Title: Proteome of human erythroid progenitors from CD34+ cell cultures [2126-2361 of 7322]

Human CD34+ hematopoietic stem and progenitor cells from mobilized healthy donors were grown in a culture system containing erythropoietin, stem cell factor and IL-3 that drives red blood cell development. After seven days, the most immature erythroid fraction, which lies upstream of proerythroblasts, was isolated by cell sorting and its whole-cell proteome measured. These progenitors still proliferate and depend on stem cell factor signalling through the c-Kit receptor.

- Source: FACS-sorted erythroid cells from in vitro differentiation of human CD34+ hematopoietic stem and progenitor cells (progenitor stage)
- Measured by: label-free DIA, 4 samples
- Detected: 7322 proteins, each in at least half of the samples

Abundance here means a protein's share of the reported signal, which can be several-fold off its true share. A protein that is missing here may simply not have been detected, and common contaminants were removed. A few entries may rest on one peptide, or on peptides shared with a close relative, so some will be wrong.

Gene	Accession	Protein name	Abundance (ppm)	Detected in
BCAS2	O75934	Pre-mRNA-splicing factor SPF27	58	4/4
ATP6V1F	Q16864	V-type proton ATPase subunit F	58	4/4
SPAG7	O75391	Sperm-associated antigen 7	58	4/4
RBM42	Q9BTD8	RNA-binding protein 42	58	4/4
SUPV3L1	Q8IYB8	ATP-dependent RNA helicase SUPV3L1, mitochondrial	58	4/4
LRPAP1	P30533	Alpha-2-macroglobulin receptor-associated protein	58	4/4
RELA	Q04206	Transcription factor p65	58	4/4
DCUN1D5	Q9BTE7	DCN1-like protein 5	58	4/4
TMEM214	Q6NUQ4	Transmembrane protein 214	58	4/4
RBM3	P98179	RNA-binding protein 3	58	4/4
IGF2R	P11717	Cation-independent mannose-6-phosphate receptor	58	4/4
CD46	P15529	Membrane cofactor protein	58	4/4
C4A	P0C0L4	Complement C4-A	58	4/4
XPO5	Q9HAV4	Exportin-5	58	4/4
MFN2	O95140	Mitofusin-2	58	4/4
ABRACL	Q9P1F3	Costars family protein ABRACL	58	4/4
UCK2	Q9BZX2	Uridine-cytidine kinase 2	58	4/4
MRPS26	Q9BYN8	Small ribosomal subunit protein mS26	58	4/4
ECPAS	Q5VYK3	Proteasome adapter and scaffold protein ECM29	58	4/4
SMAP2	Q8WU79	Stromal membrane-associated protein 2	58	4/4
PYCR2	Q96C36	Pyrroline-5-carboxylate reductase 2	58	4/4
POLR2A	P24928	DNA-directed RNA polymerase II subunit RPB1	58	4/4
MYO3A	A0A2R8Y5M1	Isoform of Q8NEV4, Myosin-IIIa	58	4/4
GALNT1	Q10472	Polypeptide N-acetylgalactosaminyltransferase 1	57	4/4
EML6	Q6ZMW3	Echinoderm microtubule-associated protein-like 6	57	4/4
NDUFS6	O75380	NADH dehydrogenase [ubiquinone] iron-sulfur protein 6, mitochondrial	57	4/4
CSTF3	Q12996	Cleavage stimulation factor subunit 3	57	4/4
DNASE2	O00115	Deoxyribonuclease-2-alpha	57	4/4
MRPL24	Q96A35	Large ribosomal subunit protein uL24m	57	4/4
EPHX1	P07099	Epoxide hydrolase 1	57	4/4
SLC43A3	Q8NBI5	Equilibrative nucleobase transporter 1	57	4/4
NUDCD1	Q96RS6	NudC domain-containing protein 1	57	4/4
MT-ND2	P03891	NADH-ubiquinone oxidoreductase chain 2	57	4/4
HACD3	Q9P035	Very-long-chain (3R)-3-hydroxyacyl-CoA dehydratase 3	57	4/4
NDFIP1	Q9BT67	NEDD4 family-interacting protein 1	57	4/4
NELFB	Q8WX92	Negative elongation factor B	57	4/4
SERINC1	Q9NRX5	Serine incorporator 1	57	4/4
CTPS2	Q9NRF8	CTP synthase 2	57	4/4
ANKHD1	Q8IWZ3	Ankyrin repeat and KH domain-containing protein 1	57	4/4
TRA2A	Q13595	Transformer-2 protein homolog alpha	57	4/4
TM9SF4	Q92544	Transmembrane 9 superfamily member 4	57	4/4
CHID1	Q9BWS9	Chitinase domain-containing protein 1	57	4/4
FAF1	B3KT28	Isoform of Q9UNN5, cDNA FLJ37524 fis, clone BRCAN2007119, highly similar to FAS-associated factor 1	57	4/4
NOC2L	Q9Y3T9	Nucleolar complex protein 2 homolog	57	4/4
RFC5	P40937	Replication factor C subunit 5	57	4/4
DRG2	P55039	Developmentally-regulated GTP-binding protein 2	57	4/4
DARS2	Q6PI48	Aspartate--tRNA ligase, mitochondrial	57	4/4
TBL3	Q12788	Transducin beta-like protein 3	57	4/4
EXOSC8	Q96B26	Exosome complex component RRP43	57	4/4
SERF2	P84101	Small EDRK-rich factor 2	56	4/4
GNPDA1	P46926	Glucosamine-6-phosphate deaminase 1	56	4/4
SLBP	Q14493	Histone RNA hairpin-binding protein	56	4/4
APOE	P02649	Apolipoprotein E	56	4/4
RNASEH2C	Q8TDP1	Ribonuclease H2 subunit C	56	4/4
GTF2F1	P35269	General transcription factor IIF subunit 1	56	4/4
P4HA1	P13674	Prolyl 4-hydroxylase subunit alpha-1	56	4/4
QTRT2	Q9H974	Queuine tRNA-ribosyltransferase accessory subunit 2	56	4/4
KDM3B	Q7LBC6	Lysine-specific demethylase 3B	56	4/4
BAX	Q07812	Apoptosis regulator BAX	56	4/4
EPHB4	P54760	Ephrin type-B receptor 4	56	4/4
PPP6R1	Q9UPN7	Serine/threonine-protein phosphatase 6 regulatory subunit 1	56	4/4
GRK2	P25098	Beta-adrenergic receptor kinase 1	56	4/4
FANCD2	Q9BXW9	Fanconi anemia group D2 protein	56	4/4
C11orf98	E9PRG8	Uncharacterized protein C11orf98	56	4/4
ACAD11	Q709F0	Acyl-CoA dehydrogenase family member 11	56	3/4
TMED4	Q7Z7H5	Transmembrane emp24 domain-containing protein 4	56	4/4
VAPB	O95292	Vesicle-associated membrane protein-associated protein B/C	56	4/4
YRDC	Q86U90	Threonylcarbamoyl-AMP synthase	56	4/4
CCDC25	Q86WR0	Coiled-coil domain-containing protein 25	56	4/4
FYTTD1	Q96QD9	UAP56-interacting factor	56	4/4
PRKAR2A	P13861	cAMP-dependent protein kinase type II-alpha regulatory subunit	55	4/4
SPO11	Q9Y5K1	Meiotic recombination protein SPO11	55	4/4
SLK	Q9H2G2	STE20-like serine/threonine-protein kinase	55	4/4
UBA3	Q8TBC4	NEDD8-activating enzyme E1 catalytic subunit	55	4/4
GALM	Q96C23	Galactose mutarotase	55	4/4
EXOSC2	Q13868	Exosome complex component RRP4	55	4/4
SRPK1	Q96SB4	SRSF protein kinase 1	55	4/4
APOO	Q9BUR5	MICOS complex subunit MIC26	55	4/4
RSL24D1	Q9UHA3	Probable ribosome biogenesis protein RLP24	55	4/4
POMP	Q9Y244	Proteasome maturation protein	55	4/4
TMBIM6	F8VR05	Isoform of P55061, Bax inhibitor 1	55	4/4
AKAP12	Q02952	A-kinase anchor protein 12	55	4/4
CCDC12	Q8WUD4	Coiled-coil domain-containing protein 12	55	4/4
ADAMTS10	Q9H324	A disintegrin and metalloproteinase with thrombospondin motifs 10	55	3/4
UBE2B	P63146	Ubiquitin-conjugating enzyme E2 B	55	4/4
SLC35B2	Q8TB61	Adenosine 3'-phospho 5'-phosphosulfate transporter 1	55	4/4
TMA16	Q96EY4	Translation machinery-associated protein 16	55	4/4
MRPL37	Q9BZE1	Large ribosomal subunit protein mL37	55	4/4
PURA	Q00577	Transcriptional activator protein Pur-alpha	55	4/4
CHD3	Q12873	Chromodomain-helicase-DNA-binding protein 3	55	4/4
MEMO1	Q9Y316	Protein MEMO1	55	4/4
QDPR	P09417	Dihydropteridine reductase	55	4/4
NOP14	P78316	Nucleolar protein 14	55	4/4
ARMC1	Q9NVT9	Armadillo repeat-containing protein 1	55	4/4
NDUFA7	O95182	NADH dehydrogenase [ubiquinone] 1 alpha subcomplex subunit 7	55	4/4
CDC40	O60508	Pre-mRNA-processing factor 17	55	4/4
SLC7A1	P30825	High affinity cationic amino acid transporter 1	55	4/4
FAF2	Q96CS3	FAS-associated factor 2	55	4/4
SUN2	Q9UH99	SUN domain-containing protein 2	55	4/4
AP3M1	Q9Y2T2	AP-3 complex subunit mu-1	55	4/4
GYG1	P46976	Glycogenin-1	55	4/4
NCAPG	Q9BPX3	Condensin complex subunit 3	54	4/4
SEC61G	P60059	Protein transport protein Sec61 subunit gamma	54	4/4
PHAX	Q9H814	Phosphorylated adapter RNA export protein	54	4/4
SEC23B	Q15437	Protein transport protein Sec23B	54	4/4
PRRC2A	P48634	Protein PRRC2A	54	4/4
WDR36	Q8NI36	WD repeat-containing protein 36	54	4/4
ACADSB	P45954	Short/branched chain specific acyl-CoA dehydrogenase, mitochondrial	54	4/4
PAIP1	Q9H074	Polyadenylate-binding protein-interacting protein 1	54	4/4
SNAP29	O95721	Synaptosomal-associated protein 29	54	4/4
ESYT2	H7BXI1	Isoform of A0FGR8, Extended synaptotagmin-2	54	4/4
ARFGAP1	Q8N6T3	ADP-ribosylation factor GTPase-activating protein 1	54	4/4
C19orf53	Q9UNZ5	Leydig cell tumor 10 kDa protein homolog	54	4/4
SCFD1	Q8WVM8	Sec1 family domain-containing protein 1	54	4/4
NT5C2	P49902	Cytosolic purine 5'-nucleotidase	54	4/4
PPIE	Q9UNP9	Peptidyl-prolyl cis-trans isomerase E	54	4/4
CCNK	O75909	Cyclin-K	54	4/4
NUCKS1	Q9H1E3	Nuclear ubiquitous casein and cyclin-dependent kinase substrate 1	54	4/4
CDK5RAP3	Q96JB5	CDK5 regulatory subunit-associated protein 3	54	4/4
PSMF1	Q92530	Proteasome inhibitor PI31 subunit	54	4/4
COX17	Q14061	Cytochrome c oxidase copper chaperone	54	4/4
NXF1	Q9UBU9	Nuclear RNA export factor 1	54	4/4
P3H1	Q32P28	Prolyl 3-hydroxylase 1	54	4/4
BACC1	Q8IXM2	BPTF-associated chromatin complex component 1	54	4/4
URM1	Q9BTM9	Ubiquitin-related modifier 1	54	4/4
SYNE1	Q8NF91	Nesprin-1	54	4/4
CD58	P19256	Lymphocyte function-associated antigen 3	53	4/4
CDK2AP1	O14519	Cyclin-dependent kinase 2-associated protein 1	53	4/4
DDX54	Q8TDD1	ATP-dependent RNA helicase DDX54	53	4/4
EPB41L2	E9PHY5	Isoform of O43491, Band 4.1-like protein 2	53	4/4
NDUFA11	Q86Y39	NADH dehydrogenase [ubiquinone] 1 alpha subcomplex subunit 11	53	4/4
RAB6B	Q9NRW1	Ras-related protein Rab-6B	53	4/4
MMAB	Q96EY8	Corrinoid adenosyltransferase MMAB	53	4/4
DNAJC2	Q99543	DnaJ homolog subfamily C member 2	53	4/4
RNF114	Q9Y508	E3 ubiquitin-protein ligase RNF114	53	4/4
EXOSC3	Q9NQT5	Exosome complex component RRP40	53	4/4
KNTC1	P50748	Kinetochore-associated protein 1	53	4/4
NFIA	Q12857	Nuclear factor 1 A-type	53	4/4
LTV1	Q96GA3	Protein LTV1 homolog	53	4/4
CPSF6	Q16630	Cleavage and polyadenylation specificity factor subunit 6	53	4/4
UBE2A	P49459	Ubiquitin-conjugating enzyme E2 A	53	4/4
KYAT3	Q6YP21	Kynurenine--oxoglutarate transaminase 3	53	4/4
HIBCH	Q6NVY1	3-hydroxyisobutyryl-CoA hydrolase, mitochondrial	53	4/4
NIPSNAP3A	Q9UFN0	Protein NipSnap homolog 3A	53	4/4
MRPS2	Q9Y399	Small ribosomal subunit protein uS2m	53	4/4
MACROD1	Q9BQ69	ADP-ribose glycohydrolase MACROD1	53	4/4
ARMC8	Q8IUR7	Armadillo repeat-containing protein 8	53	4/4
MYG1	Q9HB07	MYG1 exonuclease	53	4/4
ZNF318	Q5VUA4	Zinc finger protein 318	53	4/4
RIDA	P52758	2-iminobutanoate/2-iminopropanoate deaminase	53	4/4
ATG4B	Q9Y4P1	Cysteine protease ATG4B	53	4/4
SLC30A1	Q9Y6M5	Proton-coupled zinc antiporter SLC30A1	53	4/4
NDRG4	H3BPT6	Isoform of Q9ULP0, Protein NDRG4	53	4/4
YTHDF3	Q7Z739	YTH domain-containing family protein 3	53	4/4
ABCB10	Q9NRK6	ATP-binding cassette sub-family B member 10, mitochondrial	52	4/4
CDC27	P30260	Cell division cycle protein 27 homolog	52	4/4
PQBP1	O60828	Polyglutamine-binding protein 1	52	4/4
NOL6	Q9H6R4	Nucleolar protein 6	52	4/4
SMCHD1	A6NHR9	Structural maintenance of chromosomes flexible hinge domain-containing protein 1	52	4/4
FHL2	Q14192	Four and a half LIM domains protein 2	52	4/4
TERF2IP	Q9NYB0	Telomeric repeat-binding factor 2-interacting protein 1	52	4/4
PDXDC1	Q6P996	Pyridoxal-dependent decarboxylase domain-containing protein 1	52	4/4
TMOD3	Q9NYL9	Tropomodulin-3	52	4/4
TPP1	O14773	Tripeptidyl-peptidase 1	52	4/4
MRPL39	Q9NYK5	Large ribosomal subunit protein mL39	52	4/4
VAMP2	P63027	Vesicle-associated membrane protein 2	52	4/4
CDH1	P12830	Cadherin-1	52	4/4
SYAP1	Q96A49	Synapse-associated protein 1	52	4/4
FDFT1	P37268	Squalene synthase	52	4/4
PPIL3	Q9H2H8	Peptidyl-prolyl cis-trans isomerase-like 3	52	4/4
ARHGEF1	Q92888	Rho guanine nucleotide exchange factor 1	52	4/4
CRIP1	P50238	Cysteine-rich protein 1	52	4/4
ATXN2	A0A2R8Y5A6	Isoform of Q99700, Ataxin-2	52	4/4
TOMM22	Q9NS69	Mitochondrial import receptor subunit TOM22 homolog	52	4/4
CERS2	Q96G23	Ceramide synthase 2	52	4/4
GTF3C1	Q12789	General transcription factor 3C polypeptide 1	52	4/4
PKN1	K7EN76	Isoform of Q16512, Serine/threonine-protein kinase N1	52	4/4
ADISSP	Q9GZN8	Adipose-secreted signaling protein	52	4/4
GSTM3	P21266	Glutathione S-transferase Mu 3	52	4/4
SLC16A1	P53985	Monocarboxylate transporter 1	52	4/4
EXOSC1	Q9Y3B2	Exosome complex component CSL4	52	4/4
SLC25A21	Q9BQT8	Mitochondrial 2-oxodicarboxylate carrier	52	4/4
EMC2	Q15006	ER membrane protein complex subunit 2	51	4/4
ASL	P04424	Argininosuccinate lyase	51	4/4
INPPL1	O15357	Phosphatidylinositol 3,4,5-trisphosphate 5-phosphatase 2	51	4/4
PLEKHF2	Q9H8W4	Pleckstrin homology domain-containing family F member 2	51	4/4
HDAC1	Q13547	Histone deacetylase 1	51	4/4
DDB2	Q92466	DNA damage-binding protein 2	51	4/4
CDK9	P50750	Cyclin-dependent kinase 9	51	4/4
LYSMD3	Q7Z3D4	LysM and putative peptidoglycan-binding domain-containing protein 3	51	4/4
MAPKAPK2	P49137	MAP kinase-activated protein kinase 2	51	4/4
UTP14A	Q9BVJ6	U3 small nucleolar RNA-associated protein 14 homolog A	51	4/4
DYNLL2	Q96FJ2	Dynein light chain 2, cytoplasmic	51	4/4
RRP15	Q9Y3B9	RRP15-like protein	51	4/4
CMC2	Q9NRP2	COX assembly mitochondrial protein 2 homolog	51	4/4
MLH3	Q9UHC1	DNA mismatch repair protein Mlh3	51	4/4
EXOSC7	Q15024	Exosome complex component RRP42	51	4/4
TACC3	Q9Y6A5	Transforming acidic coiled-coil-containing protein 3	51	4/4
GMFB	P60983	Glia maturation factor beta	51	4/4
GADD45GIP1	Q8TAE8	Large ribosomal subunit protein mL64	51	4/4
MAD2L2	Q9UI95	Mitotic spindle assembly checkpoint protein MAD2B	51	4/4
MRPS7	Q9Y2R9	Small ribosomal subunit protein uS7m	51	4/4
DYRK1B	Q9Y463	Dual specificity tyrosine-phosphorylation-regulated kinase 1B	51	4/4
ANAPC7	Q9UJX3	Anaphase-promoting complex subunit 7	51	4/4
PDCL3	Q9H2J4	Phosducin-like protein 3	51	4/4
COX19	Q49B96	Cytochrome c oxidase assembly protein COX19	51	4/4
RAB5B	P61020	Ras-related protein Rab-5B	50	4/4
ARID1A	O14497	AT-rich interactive domain-containing protein 1A	50	4/4
AHCYL2	Q96HN2	Adenosylhomocysteinase 3	50	4/4
TOR1AIP1	J3KN66	Isoform of Q5JTV8, Torsin-1A-interacting protein 1	50	4/4
PGP	A6NDG6	Glycerol-3-phosphate phosphatase	50	4/4
TESC	Q96BS2	Calcineurin B homologous protein 3	50	4/4
TARS2	Q9BW92	Threonine--tRNA ligase, mitochondrial	50	4/4
SEC14L2	O76054	SEC14-like protein 2	50	4/4
CTCF	P49711	Transcriptional repressor CTCF	50	4/4
TRIP13	Q15645	Pachytene checkpoint protein 2 homolog	50	4/4
ERMP1	Q7Z2K6	Endoplasmic reticulum metallopeptidase 1	50	4/4
MCMBP	Q9BTE3	Mini-chromosome maintenance complex-binding protein	50	4/4
WDR70	Q9NW82	WD repeat-containing protein 70	50	4/4
SF1	Q15637	Splicing factor 1	50	4/4
USP11	P51784	Ubiquitin carboxyl-terminal hydrolase 11	50	4/4
CETN2	P41208	Centrin-2	50	4/4
EEA1	Q15075	Early endosome antigen 1	50	4/4
SKP2	Q13309	S-phase kinase-associated protein 2	50	4/4
GNG2	G3V3J9	Isoform of P59768, Guanine nucleotide-binding protein subunit gamma	50	4/4
ARL6IP4	Q66PJ3	ADP-ribosylation factor-like protein 6-interacting protein 4	50	4/4
FAM50A	Q14320	Protein FAM50A	50	4/4
ILK	Q13418	Scaffold protein ILK	50	4/4
ACOT1	Q86TX2	Acyl-coenzyme A thioesterase 1	50	4/4
VPS4A	Q9UN37	Vacuolar protein sorting-associated protein 4A	50	4/4
DHRS7	Q9Y394	Dehydrogenase/reductase SDR family member 7	50	4/4
RCN1	Q15293	Reticulocalbin-1	50	4/4
GBF1	Q92538	Golgi-specific brefeldin A-resistance guanine nucleotide exchange factor 1	50	4/4
NUP43	Q8NFH3	Nucleoporin Nup43	50	4/4
ETFDH	Q16134	Electron transfer flavoprotein-ubiquinone oxidoreductase, mitochondrial	50	4/4
SIPA1	Q96FS4	Signal-induced proliferation-associated protein 1	49	4/4